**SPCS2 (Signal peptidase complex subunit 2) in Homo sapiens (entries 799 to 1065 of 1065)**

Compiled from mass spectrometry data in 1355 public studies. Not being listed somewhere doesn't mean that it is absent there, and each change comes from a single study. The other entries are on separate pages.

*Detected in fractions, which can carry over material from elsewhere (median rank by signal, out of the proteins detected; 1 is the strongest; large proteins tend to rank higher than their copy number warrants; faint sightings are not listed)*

  iPSC-derived cardiac fibroblast matrix, decellularized extracellular matrix  no. 350 of 5700 (1 study)
  HCT116 cells, membranes  no. 290 of 3800 (1 study)
  fibroblasts, mitochondria-enriched membranes  no. 260 of 3100 (1 study)
  HEK293T cells, microsomes  no. 410 of 6400 (1 study)
  appendix, lysosome-enriched fraction  no. 240 of 2100 (1 study)
  A549 cells, late endosomes (Homo sapiens with Influenza A virus)  no. 450 of 7200 (1 study)
  K562 cells, mitochondria  no. 310 of 3100 (1 study)
  MRC-5 cells, membranes  no. 300 of 2800 (1 study)
  umbilical vein endothelial cells, mitochondria  no. 300 of 2900 (1 study)
  NGP cells, plasma membrane  no. 420 of 5500 (1 study)
  myeloma cell lines, cell surface  no. 160 of 850 (1 study)
  NLF cells, plasma membrane  no. 380 of 4300 (1 study)
  AMO-1 cells, cell surface  no. 300 of 2600 (3 studies, 300 to 580)
  NBL-S cells, plasma membrane  no. 420 of 4800 (1 study)
  THP-1 macrophages, lipid droplets  no. 250 of 1600 (1 study)
  SH-SY5Y cells, plasma membrane  no. 440 of 4600 (1 study)
  SUM159PT cells, lipid droplets  no. 160 of 620 (1 study)
  glioblastoma cells, mitochondria-associated membranes  no. 560 of 7500 (1 study)
  rhabdomyosarcoma cells, membranes  no. 450 of 4500 (1 study)
  myoblasts, membranes  no. 380 of 3000 (1 study)
  induced pluripotent stem cells, mitochondria-enriched membranes  no. 430 of 3300 (1 study)
  MCF7 cells, membrane and organelle fraction  no. 330 of 1800 (1 study)
  engineered vascular tissue, soluble extract  no. 700 of 8100 (1 study)
  16HBE14o- cells, microvesicles  no. 500 of 3800 (1 study)
  IMR-90 cells, soluble fraction  no. 690 of 7100 (1 study)
  BEAS-2B cells, nucleus  no. 500 of 3600 (1 study)
  SK-N-AS cells, plasma membrane  no. 560 of 4400 (1 study)
  engineered vascular tissue, ECM-enriched extract (guanidine)  no. 760 of 7800 (1 study)
  HCT116 cells, nucleus  no. 520 of 3700 (2 studies, 480 to 560)
  NCI-H358 cells in decellularized lung scaffold, extracellular matrix extract (Homo sapiens with Rattus norvegicus)  no. 480 of 3000 (1 study)
  HEK293 cells, mitochondria  no. 640 of 5200 (4 studies, 67 to 850)
  NCI-H358 tumoroids, extracellular matrix extract  no. 450 of 2500 (1 study)
  umbilical vein endothelial cells, mitochondria (Homo sapiens with Acinetobacter baumannii)  no. 450 of 2600 (1 study)
  Ewing sarcoma xenograft tumors, plasma membrane (Homo sapiens with Mus musculus)  no. 390 of 1800 (1 study)
  foreskin fibroblasts, cytoplasm  no. 710 of 5900 (1 study)
  RPMI 8226 cells, cell surface  no. 500 of 2900 (2 studies, 460 to 530)
  P493-6 cells, membranes  no. 490 of 2700 (1 study)
  liver, microsomes  no. 590 of 3800 (1 study)
  SH-SY5Y cells, extracellular neuromelanin-like granules  no. 410 of 1900 (1 study)
  HEK293F cells, microsomes  no. 590 of 3500 (1 study)
  PNT2 cells, membranes  no. 550 of 3000 (1 study)
  L363 cells, cell surface  no. 550 of 3000 (1 study)
  HL-60 cells, nucleus  no. 440 of 1900 (1 study)
  U2OS cells, mitochondria-enriched membranes  no. 630 of 3900 (1 study)
  ascites, extracellular vesicles  no. 560 of 2900 (1 study)
  fetal cortex cerebroids, insoluble extracellular matrix fraction  no. 520 of 2500 (1 study)
  HEK293T cells, mitochondria  no. 570 of 2800 (2 studies, 470 to 680)
  T47D cells, mitochondria  no. 500 of 2100 (1 study)
  IMR-90 cells, insoluble fraction  no. 930 of 7300 (1 study)
  foreskin fibroblasts, nucleus  no. 730 of 4500 (1 study)
  plasma cells, cell surface  no. 660 of 3500 (1 study)
  skin, amyloid fibril extract  no. 480 of 1900 (1 study)
  MCF-12F cells, mitochondria  no. 510 of 2100 (1 study)
  retinal pigment epithelium, mitochondria-enriched fraction  no. 720 of 4100 (1 study)
  T128 cells, cell surface  no. 600 of 2800 (1 study)
  MOLM-13 cells, mitochondria  no. 530 of 2100 (1 study)
  MDA-MB-231 cells, nucleus  no. 790 of 4600 (1 study)
  MDA-MB-231 cells, membranes  no. 760 of 4300 (1 study)
  BEAS-2B cells, cytoplasm  no. 720 of 3800 (1 study)
  Caco-2 cells, membranes  no. 610 of 2600 (1 study)
  HCT116 cells, mitochondria  no. 620 of 2700 (1 study)
  HAP1 cells, mitochondria  no. 650 of 2700 (1 study)
  apoptotic bodies, extracellular vesicles  no. 600 of 2200 (1 study)
  SK-BR-3 cells, membranes  no. 630 of 2500 (1 study)
  HEK293 cells, exported nanoparticle-condensate complexes  no. 650 of 2500 (1 study)
  N/TERT keratinocytes, cell surface  no. 700 of 2800 (1 study)
  NCCIT cells, membranes  no. 770 of 3400 (1 study)
  KBM-7 cells, chromatin  no. 760 of 3200 (1 study)
  pancreatic cancer cell lines, nucleus  no. 720 of 2800 (1 study)
  U2OS cells, mitochondrial membranes  no. 840 of 3600 (1 study)
  KE-37 cells, centrosomes  no. 780 of 3000 (1 study)
  U2OS cells, chromatin  no. 960 of 4400 (2 studies, 850 to 1100)
  virions (Human betaherpesvirus 5 with Homo sapiens)  no. 770 of 2800 (1 study)
  cerebral cortex, microvessels  no. 1100 of 6100 (1 study)
  PC-3 cells, membranes  no. 1000 of 4600 (1 study)
  pancreatic cancer cell lines, cell surface  no. 930 of 3600 (1 study)
  K562 cells, NP-40-soluble fraction  no. 1200 of 5400 (1 study)
  16HBE14o- cells, microvesicles (Homo sapiens with Mycobacteroides abscessus)  no. 1100 of 4500 (1 study)
  LAPC-4 cells, extracellular vesicles  no. 1200 of 5600 (1 study)
  HEK293 cells, nucleoplasm  no. 980 of 3700 (2 studies, 930 to 1000)
  vascular smooth muscle cells, extracellular vesicles  no. 1000 of 3900 (1 study)
  fibroblasts, organelles  no. 1300 of 6700 (1 study)
  fibroblasts, nucleus  no. 1400 of 6600 (1 study)
  fibroblasts, nucleus (Homo sapiens with Murine respirovirus)  no. 1400 of 6600 (1 study)
  fibroblasts, organelles (Homo sapiens with Murine respirovirus)  no. 1500 of 6700 (1 study)
  LS1034 cells, culture medium  no. 1500 of 5700 (1 study)
  Huh7 cells, cytoplasm  no. 1600 of 5700 (1 study)
  naive pluripotent stem cells, chromatin  no. 1700 of 5600 (1 study)

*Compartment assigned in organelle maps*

  endoplasmic reticulum  U2OS cells, Flp-In 293 cells, MRC-5 cells, fibroblasts, HFFF2 cells, HEK293 cells, THP-1 cells, iNeurons, A549 cells

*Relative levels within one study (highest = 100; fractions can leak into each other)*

  hepatocytes 100, hepatic stellate cells 48, Kupffer cells 41, liver sinusoidal endothelial cells 22
  BV-173 cells cell surface 100, EBV B lymphoblastoid cells cell surface 90, BEL-1 cells cell surface 71, TOM-1 cells cell surface 68, down to REH cells cell surface 18
  HL-60 cells 100, SD-1 cells 65, Mono-Mac-6 cells 53, MM6 cells 51, down to RS4;11 cells 21
  SK-MEL-3 cells 100, RPMI-7951 cells 85, G-361 cells 57, SH-4 cells 54, down to A375 cells 26
  TALL-104 cells 100, Kasumi-10 cells 77, CCRF-SB cells 77, TANOUE cells 73, down to RCH-ACV cells 49
  SU.86.86 cells 100, TT cells 76, KYSE-270 cells 54, COR-L24 cells 25
  mature scar 100, lung alveoli 50, fibroblastic foci 40
  fractions of trophectoderm stem cells: nanovesicles 100, whole 42, extracellular vesicles 31
  pelvis 100, skull 38, vertebra 22
  PLC/PRF/5 cells 100, SNU-387 cells 76, HepG2 cells 76, Huh7 cells 71, down to SNU-182 cells 31
  MCF7 cells 100, LPS141 cells 85, K562 cells 83, SK-MEL-147 cells 78, down to NCI-H2030 cells 43
  SW1990 cells 100, HPAC cells 75, AsPC-1 cells 56, PANC-1 cells 53, down to MIA PaCa-2 cells 18
  PLC/PRF/5 cells 100, HepG2 cells 76, SNU-387 cells 75, Huh7 cells 71, down to SNU-182 cells 31
  astrocytes 100, GIN28 cells 62, GIN8 cells 49, GIN31 cells 46
  JHOC-5 cells 100, CaOV3 cells 94, A2780 cells 93, KURAMOCHI cells 76, down to IGROV1 cells 48
  gastric tumor tissue immune cells 100, gastric tumor stroma 87, gastric tumor tissue 43
  fractions of neural stem cells: nucleus 100, whole 87, cytosol 50
  distal colon 100, proximal colon 79, terminal ileum 41
  fractions of HEK293T cells: REEP5-positive ER membrane vesicles 100, microsomes 10, whole 3
  fractions of HEK293T cells: SEC61b-positive ER membrane vesicles 100, microsomes 12, whole 5
  fractions of MDA-MB-231 cells: motile vesicles 100, large extracellular vesicles 79, blebbisomes 41, small extracellular vesicles 2

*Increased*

  Crohn's disease affected area vs control — ascending colon biopsies from pediatric patients — 1.9-fold (n=32)
  ulcerative colitis affected area vs control — ascending colon biopsies from pediatric patients — 3.3-fold (n=30)
  osteogenic induction for 14 days vs growth medium (day 0), mock control cells — human ASC/TERT1 adipose-derived mesenchymal stem cells carrying an empty vector — 3.4-fold (n=3)
  Torin plus ATR inhibitor vs Torin alone — cultured human cells (FamB set) — 1.3-fold (n=4)
  active eosinophilic esophagitis vs controls without active disease — esophageal biopsies from people — 1.6-fold (n=15)
  Barrett's esophagus vs normal esophagus — esophageal biopsies from humans — 4-fold (n=5)
  E326K GCase overexpression vs empty vector — human Flp-In T-REx HEK293 cells inducibly expressing V5-FLAG-tagged GCase or empty vector — 1.4-fold (n=2)
  MG132 vs DMSO in complete medium — human HEK293T cells — 2-fold (n=4)
  MG132 vs DMSO in cysteine-free medium — human HEK293T cells — 2.5-fold (n=4)
  HCMV infection (48 h) vs mock, in ZAP knockout cells — human HFF-1 foreskin fibroblasts — 1.6-fold (n=4)
  narciclasine (24 h) vs DMSO — human HMC3 microglial cells — 1.6-fold (n=3)
  Torin2 (24 h) vs DMSO — human HMC3 microglial cells — 1.5-fold (n=3)
  MERS-CoV infection (24 h) vs mock — human Huh7 hepatoma cells — 1.4-fold (n=3)
  replicative senescent vs proliferative, both ATP-supplemented — NP-40-insoluble fraction of human IMR90 lung fibroblasts — 1.6-fold (n=4)
  ATG12 knockout vs wild type — day-12 induced neurons derived from human H9 embryonic stem cells — 1.4-fold (n=3)
  day 21 vs day 15 of differentiation — human iPSC-derived NGN2-induced glial-free excitatory neurons (igNeurons) differentiated from iPSCs — 1.5-fold (n=3)
  JC polyomavirus infection (day 21) vs mock infection — small extracellular vesicles from the supernatant of human iPSC-derived astrocytes — 1.7-fold (n=4)
  JC polyomavirus infection (day 28) vs mock infection — small extracellular vesicles from the supernatant of human iPSC-derived astrocytes — 2.1-fold (n=4)
  day 5 vs day 0 of doxycycline-induced NGN3 differentiation — human NGN3-inducible iPSC-derived neurons (NGN3m line) differentiated in culture — 2.2-fold (n=3)
  day 4 of differentiation vs day 0 iPSCs — human Ff-I01 iPSCs differentiated into hepatocyte-like cells in 2D culture — 2.8-fold (n=2)
  day 7 of differentiation vs day 0 iPSCs — human Ff-I01 iPSCs differentiated into hepatocyte-like cells in 2D culture — 3.5-fold (n=3)
  day 9 of differentiation vs day 0 iPSCs — human Ff-I01 iPSCs differentiated into hepatocyte-like cells in 2D culture — 2.7-fold (n=3)
  day 11 of differentiation vs day 0 iPSCs — human Ff-I01 iPSCs differentiated into hepatocyte-like cells in 2D culture — 2.7-fold (n=3); this study has 3 more such comparisons
  10 nM R1881 vs ethanol vehicle — human LNCaP cells grown in charcoal-stripped serum medium — 1.8-fold (n=3)
  fibrotic honeycomb airways vs non-fibrotic control airways — airway cells laser-microdissected from human lung tissue sections — 1.8-fold (n=6)
  M1 macrophages vs monocytes — monocyte-derived myeloid cells from healthy human blood donors vs monocytes from healthy human blood donors — 1.9-fold (n=3)
  TGF-β1 (10 days) vs untreated — human MCF10A cells — 1.3-fold (n=2)
  doxycycline-induced CDS2 knockout vs DMSO vehicle — human OMM2.5 uveal melanoma cells expressing Cas9 with a doxycycline-inducible CDS2 sgRNA — 1.4-fold (n=3)
  JWJ-01-306 (5 days) vs DMSO — human pancreatic ductal adenocarcinoma cells — 1.6-fold (n=3)
  sotorasib plus JWJ-01-306 vs sotorasib alone (5 days) — human pancreatic ductal adenocarcinoma cells — 1.6-fold (n=3)
  day 59 duct-like organoids vs day 13 pancreatic progenitors — pancreatic cells differentiated in vitro from human embryonic stem cell line HUES8 — 1.6-fold (n=3)
  10 µM TBBPA vs DMSO (8 days) — in vitro differentiated human SGBS adipocytes — 2.4-fold (n=4)
  10 µM TCBPA vs DMSO (8 days) — in vitro differentiated human SGBS adipocytes — 1.8-fold (n=4)
  retinoic acid in 10% FBS for 6 days vs undifferentiated — human SH-SY5Y neuroblastoma cells — 6-fold (n=3)
  retinoic acid then retinoic acid plus TPA in 10% FBS for 6 days vs undifferentiated — human SH-SY5Y neuroblastoma cells — 3.6-fold (n=3)
  2 days after wounding vs 1 day after wounding — full-thickness skin biopsies from leg wounds of healthy older adults — 1.3-fold (n=14)
  7 days after wounding vs 1 day after wounding — full-thickness skin biopsies from leg wounds of healthy older adults — 1.3-fold (n=14)
  FB23-2 (8 µM, 24 h) vs DMSO — patient-derived SU-DIPGXIII diffuse midline glioma cells — 3-fold (n=3)
  oxaliplatin vs untreated, both with OGT knockdown — human SW620 colorectal cancer cells — 3.3-fold (n=3)
  PMA-differentiated M0 macrophages vs undifferentiated THP-1 monocytes — PMA-differentiated human THP-1 macrophages vs human THP-1 cells — 1.8-fold (n=3)
  DON vs untreated — human U937 promonocytic cells — 1.5-fold (n=3)
  DON plus prostratin vs untreated — human U937 promonocytic cells — 1.5-fold (n=3)
  1 nM R1881 for 28 h vs DMSO — human VCaP prostate cancer cells after 2 days in hormone-deprived medium — 2-fold (n=3)

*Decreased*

  EBV infection (2 days) vs uninfected — primary B cells isolated from human peripheral blood and cultured — 1.3-fold (n=3)
  EBV infection (4 days) vs uninfected — primary B cells isolated from human peripheral blood and cultured — 1.7-fold (n=3)
  EBV infection (7 days) vs uninfected — primary B cells isolated from human peripheral blood and cultured — 1.5-fold (n=3)
  IFN-gamma vs untreated — concentrated conditioned medium of human bone marrow-derived multipotent stromal cells cultured in serum-free medium — quantified only in untreated (n=4)
  BT-549 triple-negative breast cancer cells vs non-tumorigenic MCF-10A cells — human BT-549 breast cancer cells vs human MCF-10A breast epithelial cells — 1.7-fold (n=9)
  SARS-CoV-2 infection (24 h) vs mock — human Calu-3 cells — 1.3-fold (n=3)
  day 70 vs day 0 of differentiation — human cerebral organoids derived from stem cells — 1.4-fold (n=4)
  day 120 vs day 0 of differentiation — human cerebral organoids derived from stem cells — 1.5-fold (n=4)
  Torin vs DMSO — cultured human cells (FamC set) — 1.3-fold (n=4)
  neoplastic parenchyma vs histologically healthy acinar parenchyma — microdissected parenchymal regions of pancreas from pancreatic ductal adenocarcinoma patients — 2.3-fold (n=9)
  gefitinib-resistant HCC827/GR vs parental HCC827 — human HCC827 lung adenocarcinoma cells — 1.5-fold (n=3)
  LYSET knockout vs wild type — lysosomes purified from human HEK293T cells — 1.9-fold (n=3)
  25 µM mitragynine (24 h) vs DMSO vehicle — human HT-29 colorectal adenocarcinoma cells — 1.9-fold (n=5)
  50 µM mitragynine (24 h) vs DMSO vehicle — human HT-29 colorectal adenocarcinoma cells — 1.5-fold (n=5)
  Zika virus infection vs mock, in empty-vector control cells — human Huh7.5 hepatoma cells transduced with lentivirus — 1.7-fold (n=4)
  dengue virus 2 infection vs mock, in empty-vector control cells — human Huh7.5 hepatoma cells transduced with lentivirus — 1.6-fold (n=5)
  day 15 vs day 9 of differentiation — human iPSC-derived NGN2-induced glial-free excitatory neurons (igNeurons) differentiated from iPSCs — 1.8-fold (n=3)
  lymphocyte-rich hepatocellular carcinoma vs adjacent normal tissue — formalin-fixed paraffin-embedded liver tissue from patients with hepatocellular carcinoma — 2.4-fold (n=13)
  LNCaP prostate cancer cells vs benign RWPE-1 cells, both in MEM — human LNCaP prostate cancer cells vs human RWPE-1 benign prostate epithelial cells — 1.7-fold (n=3)
  miR-200c knockout vs wild type, both treated with 5 µM doxorubicin for 6 h — human MCF7 breast cancer cells — 1.6-fold (n=3)
  MDA-MB-231 triple-negative breast cancer cells vs non-tumorigenic MCF-10A cells — human MDA-MB-231 breast cancer cells vs human MCF-10A breast epithelial cells — 1.8-fold (n=9)
  CPYPP (10 µM, 24 h) vs untreated — human MDA-MB-435 cells — 1.5-fold (n=2)
  day 120 vs day 40 in hSYN1::dTomato+ neurons — hSYN1::dTomato-positive cells FACS-sorted from telencephalic organoids grown from human H9 dual reporter stem cells — 1.5-fold (n=3)
  acinar cell carcinoma vs normal — formalin-fixed paraffin-embedded pancreas tissue from people — 2.9-fold (n=9)
  pancreatoblastoma vs normal — formalin-fixed paraffin-embedded pancreas tissue from people — 4.9-fold (n=9)
  pancreatic ductal adenocarcinoma vs normal — formalin-fixed paraffin-embedded pancreas tissue from people — 4.5-fold (n=9)
  5 uM brequinar (7 days) vs DMSO — human PaTu-8902 pancreatic cancer cells — 1.6-fold (n=3)
  PC3 prostate cancer cells vs benign RWPE-1 cells, both in MEM — human PC3 prostate cancer cells vs human RWPE-1 benign prostate epithelial cells — 1.9-fold (n=3)
  signet ring carcinoma cells vs non-cancerous epithelial cells — laser-microdissected cells from formalin-fixed prostate tissue of a patient with signet ring cell carcinoma — 1.7-fold (n=3)

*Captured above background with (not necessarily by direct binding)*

  calnexin-HA pull-down vs untagged-cell pull-down, mock-infected — anti-HA pull-downs of ER-enriched post-mitochondrial fractions from human A549 cells — 7.1-fold (n=6)
  TurboID-KCNK3 pull-down vs YFP or empty-vector control — streptavidin pull-downs of biotinylated proteins from human cells expressing TurboID constructs — quantified only in TurboID-KCNK3 (n=4)
  APEX-KCNK3 pull-down vs YFP or empty-vector control — streptavidin pull-downs of biotinylated proteins from human cells expressing APEX constructs — quantified only in APEX-KCNK3 (n=3)
  45S rRNA FISH+ labeling vs control — streptavidin pull-downs of biotinylated proteins from fixed human cultured cells — 2-fold (n=3)
  TXNDC15-GFP pull-down vs control IP — GFP pull-downs from human cultured epithelial cells — 25-fold (n=2)
  mEGFP-STXBP5 VAMP-like domain pull-down vs mEGFP alone — GFP-nanobody pull-downs from human endothelial cells expressing mEGFP-tagged proteins — 2.3-fold (n=3)
  x-alk-IAA probe with UV vs without UV — neutravidin pull-downs of clicked probe-labeled proteins from human epithelial cancer cells — 4.5-fold (n=4)
  x-alk-TA probe with UV vs without UV — neutravidin pull-downs of clicked probe-labeled proteins from human epithelial cancer cells — 6-fold (n=4)
  V5-MOSPD2 pull-down vs untagged control pull-down — anti-V5 nanobody pull-downs from Toxoplasma gondii ME49-infected human foreskin fibroblasts — quantified only in V5-MOSPD2 bait (n=2)
  wild-type envelope pull-down vs control pull-down — anti-FLAG pull-downs from human HaCaT keratinocytes expressing FLAG-tagged dengue virus envelope protein — 6.8-fold (n=3)
  E273T envelope pull-down vs control pull-down — anti-FLAG pull-downs from human HaCaT keratinocytes expressing FLAG-tagged dengue virus envelope protein — 8.5-fold (n=3)
  wild-type iRhom2-3xHA pull-down vs GFP control — anti-HA immunoprecipitates from human HEK293 cells stably expressing GFP or HA-tagged mouse iRhom2 — quantified only in wild-type iRhom2 (n=3)
  APEX2-CFTR WT pull-down vs non-transfected cells — streptavidin pull-downs of biotinylated proteins from human HEK293 cells — quantified only in APEX2-CFTR WT (n=3)
  ALFA-calnexin pull-down vs empty vector pull-down — anti-ALFA pull-downs from human HEK293T CNX knockout cells — quantified only in ALFA-CNX (n=3)
  APEX2-SEC23B vs APEX2 alone, in parental cells — human 293T cells expressing APEX2 alone or APEX2-tagged ER exit site components — quantified only in PAR SEC23B (n=4)
  APEX2-SEC31A vs APEX2 alone, in TECPR2 mutant cells — human 293T cells expressing APEX2 alone or APEX2-tagged ER exit site components — quantified only in MUT SEC31A (n=4)
  FAM134C homodimer pull-down vs Venus fragments alone — anti-GFP pull-downs from human HEK293T cells transiently expressing split-Venus fragments — quantified only in FAM134C homodimer (n=3)
  FAM134B BiCAP pull-down vs control vector pull-down — anti-GFP BiCAP pull-downs from human HEK293T cells co-expressing V1 and V2 constructs — 2.3-fold (n=3)
  SFB-FAM134B pull-down vs SFB-empty pull-down, both with non-targeting siRNA — pull-downs of SFB-tagged proteins from human HEK293T cells — 2.4-fold (n=3)
  PLD3-FLAG pull-down vs untagged PLD3 control — anti-FLAG pull-downs from human HEK293T cells co-expressing PLD3 and FICD — 26-fold (n=3)
  Flag-p62 pull-down vs empty vector pull-down — anti-Flag pull-downs from human HEK293T cells — quantified only in Flag-p62 (n=3)
  TOMM22-FLAG pull-down vs empty vector pull-down — anti-FLAG pull-downs from mitochondria of human HEK293T cells — 5.2-fold (n=4)
  TOMM22-FLAG pull-down vs empty vector pull-down, both after tBu-PhoX crosslinking — anti-FLAG pull-downs from mitochondria of human HEK293T cells — 4.6-fold (n=5)
  ER-tag anti-HA IP vs control-tag IP — human HEK293T cells expressing EMC3-mScarlet epitope-tag constructs — 48-fold (n=3)
  TurboID-TMEM120A vs TurboID-NES — streptavidin pull-downs from ER membrane fractions of human HEK293T cells treated with oleic acid — 16-fold (n=3)
  wild-type envelope pull-down vs control pull-down — anti-FLAG pull-downs from human Huh7 cells expressing FLAG-tagged dengue virus envelope protein — 18-fold (n=3)
  E273T envelope pull-down vs control pull-down — anti-FLAG pull-downs from human Huh7 cells expressing FLAG-tagged dengue virus envelope protein — 14-fold (n=3)
  HA-E2 pull-down vs untagged Jc1 control — anti-HA pull-downs from human Huh-7.5 hepatoma cells transfected with HCV Jc1 RNA — 44-fold (n=3)
  HA-p7 pull-down vs untagged Jc1 control — anti-HA pull-downs from human Huh-7.5 hepatoma cells transfected with HCV Jc1 RNA — 280-fold (n=3)
  GFP-TSPN6 pull-down vs GFP alone — anti-GFP pull-downs from human MCF-7 cells overexpressing GFP-tagged proteins vs anti-GFP pull-downs from human MCF-7 cells overexpressing GFP — quantified only in GFP-TSPN6 (n=4)
  NDP52 IP vs control IP, both irradiated — human Group 3 medulloblastoma cells — 2.2-fold (n=3)
  STAT1-TurboID vs TurboID-GFP, no IFN-α2 — streptavidin pull-downs of biotinylated proteins from human MRC-5/hTERT lung fibroblasts expressing TurboID fusions — 2.9-fold (n=3)
  STAT1-TurboID vs TurboID-GFP, both with IFN-α2 for 120 min — streptavidin pull-downs of biotinylated proteins from human MRC-5/hTERT lung fibroblasts expressing TurboID fusions — 4.5-fold (n=3)
  673A-Ald probe pull-down vs DMSO no-probe control — streptavidin pull-downs from human cells with doxycycline-induced NRAS Q61R expression after 14 days of senescence induction — 4.2-fold (n=4)
  673A-MA probe pull-down vs DMSO no-probe control — streptavidin pull-downs from human cells with doxycycline-induced NRAS Q61R expression after 14 days of senescence induction — 12-fold (n=4)
  probe 12 pull-down vs DMSO — streptavidin pull-downs from human RAMOS cells labelled in cells with an alkyne probe — quantified only in acrylamide probe 12 (n=3)
  APEX2-CCNF biotinylation with biotin-phenol vs without biotin-phenol — streptavidin pull-downs from human SH-SY5Y cells stably expressing myc-APEX2-CCNF — quantified only in with biotin-phenol (n=3)
  probe 2 vs Navtemadlin alone without probe — streptavidin-enriched proteins from human SJSA-1 cells photo-crosslinked with clickable probes — quantified only in Probe 2 (n=4)
  OB-b3 probe (1 µM) vs null probe (20 µM) — biotin-azide Neutravidin pull-downs of photo-crosslinked probe-labelled proteins from human SJSA-1 cells — quantified only in OB-b3 probe (n=4)
  OP-1 probe (10 µM) vs null probe (20 µM) — biotin-azide Neutravidin pull-downs of photo-crosslinked probe-labelled proteins from human SJSA-1 cells — quantified only in OP-1 probe (n=4)
  PP-2 probe (5 µM) vs null probe (20 µM) — biotin-azide Neutravidin pull-downs of photo-crosslinked probe-labelled proteins from human SJSA-1 cells — quantified only in PP-2 probe (n=4)
  OB-b3 probe vs parent compound OB-b alone — streptavidin-type (NeutrAvidin) enrichment of probe-labelled proteins from human SJSA-1 cells — quantified only in probe (n=4)
  probe PP-2 vs parent compound without probe — biotin-neutravidin enrichments of photo-crosslinked, clicked proteins from human SJSA-1 osteosarcoma cells — quantified only in probe (n=4)
  Env BioID vs negative control — BioID proximity-labelled proteins from human T-REx HEK293 cells — 28-fold (n=4)
  NS2A BioID vs negative control — BioID proximity-labelled proteins from human T-REx HEK293 cells — 15-fold (n=3)
  NS2B BioID vs negative control — BioID proximity-labelled proteins from human T-REx HEK293 cells — 7.7-fold (n=4)
  NS4A BioID vs negative control — BioID proximity-labelled proteins from human T-REx HEK293 cells — 20-fold (n=4); this study has 2 more such comparisons
  Cav-1 pull-down vs IgG isotype control pull-down — anti-Cav-1 pull-downs from human XG-21 myeloma cells vs anti-IgG isotype control pull-downs from human XG-21 myeloma cells — quantified only in Cav-1 IP (n=5)

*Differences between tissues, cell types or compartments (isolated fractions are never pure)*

  embryonal carcinoma cells vs foreskin fibroblasts — Homo sapiens — 1.5-fold lower (n=3)
  adipocyte-fraction EVs vs stromal vascular fraction EVs — Homo sapiens extracellular vesicles — 1.6-fold higher (n=11)
  density fraction 4 (endo-lysosomal-enriched EVs) vs fraction 1 (plasma membrane-enriched EVs) — extracellular vesicles isolated by density gradient from postmortem brain tissue of individuals with Alzheimer's disease — 2.5-fold higher (n=8)
  density fraction 8 vs fraction 1 — extracellular vesicles isolated by density gradient from postmortem brain tissue of individuals with Alzheimer's disease — 3.3-fold higher (n=5)
  milk fat globule membrane fraction vs intact milk fat globules — washed milk fat globules from human breast milk — 2.1-fold higher (n=12)
  membrane/organelle fraction vs cytosol, resting cells — Homo sapiens CD4+ T cells — 4-fold higher (n=3)
  isolated cerebral vessels vs bulk cortical tissue — cortical brain tissue of healthy adult humans — 4.7-fold higher (n=4)
  nucleus vs cytoplasm in mock-infected cells — Homo sapiens cultured cells — 2.3-fold lower (n=4)
  fibroblasts vs embryonic stem cells — Homo sapiens — 1.9-fold higher (n=3)
  fibroblastic foci vs IPF alveoli — laser-capture microdissected formalin-fixed lung tissue from humans — 1.7-fold lower (n=12)
  fibroblasts vs iPSCs — Homo sapiens — 1.3-fold higher (n=3)
  foreskin fibroblasts vs HS980 embryonic stem cells — Homo sapiens — 1.3-fold higher (n=3)
  tumor cell regions vs cancer-associated fibroblast regions — Homo sapiens — 2.1-fold lower (n=3)
  plasma membrane vs crude membrane in HBMEC/ciB cells — Homo sapiens HBMEC/ciB cells — 2.1-fold lower (n=3)
  nuclear fraction vs cytoplasmic fraction — Homo sapiens HEK293F cells — 1.8-fold higher (n=4)
  microsomes vs cell lysate — human HEK293T cells expressing cleavable epitope-tagged REEP5 — 3-fold higher (n=3)
  microsomes vs cell lysate — human HEK293T cells expressing cleavable epitope-tagged SEC61b — 2.2-fold higher (n=3)
  HepG2 cells vs PH5CH hepatocytes — Homo sapiens — 1.7-fold higher (n=3)
  HLE cells vs PH5CH hepatocytes — Homo sapiens — 1.5-fold higher (n=3)
  100,000 g pellet vs 10,000 g pellet — extracellular vesicles from conditioned medium of human Jurkat cells — 2-fold lower (n=3)
  liver sinusoidal endothelial cells vs hepatocytes — Homo sapiens — 4.5-fold lower (n=3)
  blood vessels vs alveoli — laser-microdissected formalin-fixed paraffin-embedded lung sections from people with idiopathic pulmonary fibrosis — 14-fold higher (n=3)
  MoVes vs small EVs — extracellular vesicles from human MDA-MB-231 breast cancer cells — 43-fold higher (n=3)
  nucleus vs cytosol — human neural stem cells — 1.9-fold higher (n=4)
  ductal organoids vs exocrine tissue — Homo sapiens — 4.4-fold lower (n=2)
  islets vs exocrine tissue, non-pregnant — Homo sapiens — 2.5-fold lower (n=6)
  PC3 vs 22RV1 cells, both vehicle controls in full medium — Homo sapiens — 1.7-fold lower (n=2)
  RS4;11 B-ALL cells vs EBV B lymphoblastoid cells — Homo sapiens cell surface — 2.6-fold lower (n=3)
  SCC-25 cells vs HSC-6 cells — Homo sapiens — 1.8-fold higher (n=3)
  skull vs pelvis — Homo sapiens — 2.6-fold lower (n=15)
  skull vs vertebra — Homo sapiens — 1.6-fold higher (n=15)

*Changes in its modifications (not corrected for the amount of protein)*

  S11 phosphorylation (Q15005): vvDD-IL2 vaccinia virus infection vs mock — human PANC-1 pancreatic carcinoma cells — 3.3-fold higher (n=4)
  S14 phosphorylation (Q15005): MRTX1257 (24 h) vs DMSO — human NCI-H358 lung cancer cells — 1.5-fold lower (n=4)
  S14 phosphorylation (Q15005): vvDD-IL2 vaccinia virus infection vs mock — human PANC-1 pancreatic carcinoma cells — 3.6-fold higher (n=4)
  S24 phosphorylation (Q15005): vvDD-IL2 vaccinia virus infection vs mock — human PANC-1 pancreatic carcinoma cells — 3.2-fold higher (n=4)
  T28 phosphorylation (Q15005): vvDD-IL2 vaccinia virus infection vs mock — human PANC-1 pancreatic carcinoma cells — 1.6-fold higher (n=4)
  T28 phosphorylation (Q15005): okadaic acid vs untreated — human retinal pigment epithelial cells — 2.2-fold higher (n=3)